**bzw1a – eIF5-mimic protein 2-A in Danio rerio**

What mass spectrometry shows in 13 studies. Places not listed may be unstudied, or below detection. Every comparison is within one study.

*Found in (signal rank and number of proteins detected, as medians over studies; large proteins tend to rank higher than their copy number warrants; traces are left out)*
- gastrointestinal tract  no. 220 of 1700 (1 study)
- embryo  no. 1000 of 5700 (2 studies, 960 to 1100)
- PAC2 cells  no. 1200 of 6400 (1 study)
- larva  no. 950 of 3700 (2 studies, 740 to 1200)
- liver  no. 1200 of 5200 (1 study)
- endothelial cells  no. 730 of 2000 (1 study)
- retina  no. 690 of 1300 (1 study)
- larval trunk  no. 1600 of 5700 (1 study)
- sperm  no. 2700 of 4700 (1 study)
- atrium  no. 3100 of 5300 (1 study)
- ventricle  no. 3200 of 5000 (1 study)

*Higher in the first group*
- whole eyes of adult zebrafish | bbs1 knockout vs wild type | 6.9-fold (n=4)

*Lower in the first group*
- zebrafish PAC2 embryonic cell line cultured cells | day 28 (late stationary phase) vs day 4 (early exponential phase) | 1.7-fold (n=3)
- zebrafish PAC2 embryonic cell line cultured cells | day 18 (early stationary phase) vs day 7 (mid-exponential phase) | 1.7-fold (n=3)